Pseudomonas aeruginosa PA3748 (HlyC/CorC family transporter)

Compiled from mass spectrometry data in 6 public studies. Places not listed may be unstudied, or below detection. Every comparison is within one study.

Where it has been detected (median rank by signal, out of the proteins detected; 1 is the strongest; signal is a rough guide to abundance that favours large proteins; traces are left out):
• cultured cells (Pseudomonas aeruginosa with Pseudomonas phage phiKZ): #1600 of 2700 (1 study)
• cultured cells (Pseudomonas aeruginosa with Pseudomonas phage WCHPA-P1): #1800 of 3400 (1 study)
• cultured cells: #2200 of 3900 (3 studies, 1900 to 2200)

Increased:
• Pseudomonas aeruginosa clinical isolate LESB58 grown in cation-adjusted Mueller-Hinton broth; carbenicillin (4 h) vs untreated 4 h control: 2.2-fold (n=4)

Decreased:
• Pseudomonas aeruginosa cultured in LB medium to early stationary phase; oxaborole-resistant mutant 5 vs wild type: 1.5-fold (n=4)
• Pseudomonas aeruginosa cultured in LB medium to early stationary phase; oxaborole-resistant mutant 10 vs wild type: 1.7-fold (n=4)
• Pseudomonas aeruginosa cultured in LB medium to early stationary phase; oxaborole-resistant mutant 11 vs wild type: 2.3-fold (n=4)